== Metabolite changes in juvenile Dungeness crabs (Metacarcinus magister) reared at low seawater pH ==

Dungeness crab megalopae from Puget Sound were reared for about a month in seawater at either present-day pH (7.85) or a projected future pH (7.45), both with full oxygen, through their first juvenile instar. Whole juveniles were then profiled for polar metabolites by gas chromatography–mass spectrometry. Lower seawater pH raises the CO2 burden on the animal, which crabs counter by adjusting the acid–base balance of their hemolymph through ion exchange at the gills.

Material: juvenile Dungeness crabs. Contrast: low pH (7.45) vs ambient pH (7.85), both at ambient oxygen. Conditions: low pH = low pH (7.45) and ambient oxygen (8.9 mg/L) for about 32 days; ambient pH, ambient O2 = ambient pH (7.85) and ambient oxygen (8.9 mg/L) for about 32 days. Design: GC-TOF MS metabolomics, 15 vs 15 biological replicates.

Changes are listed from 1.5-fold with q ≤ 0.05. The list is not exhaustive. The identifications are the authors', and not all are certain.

Of 156 compounds compared, none was higher and 1 lower in “low pH” than in “ambient pH, ambient O2”.

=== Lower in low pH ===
* Pantothenic acid  1.5×, 13/15 agree

Pantothenic acid (vitamin B5), the precursor of coenzyme A, fell modestly at low pH. The animals were wild-caught larvae, so differences between individuals are large relative to the treatment effect.